## Bos taurus Q29437 (Primary amine oxidase, liver isozyme)

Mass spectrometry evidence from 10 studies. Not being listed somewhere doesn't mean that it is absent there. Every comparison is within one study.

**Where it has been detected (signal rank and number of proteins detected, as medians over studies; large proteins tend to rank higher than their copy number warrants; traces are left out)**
* blood plasma | no. 31 of 260 (1 study)
* liver | no. 130 of 720 (1 study)
* blood serum | no. 140 of 400 (1 study)
* rumen wall | no. 240 of 560 (1 study)
* vitreous humor | no. 370 of 1200 (1 study)
* yogurt (microbial community with Bos taurus) | no. 380 of 580 (1 study)
* testis | no. 1100 of 4400 (1 study)
* cottage cheese (microbial community with Bos taurus) | no. 440 of 700 (1 study)
* anterior pituitary | no. 1200 of 3800 (1 study)
* kidney | no. 2700 of 5200 (1 study)
* arcuate nucleus | no. 2900 of 4300 (1 study)

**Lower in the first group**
* small extracellular vesicles isolated by ultracentrifugation from foetal bovine serum | heat inactivation after EV depletion vs heat inactivation before EV depletion | 2.6× (n=3)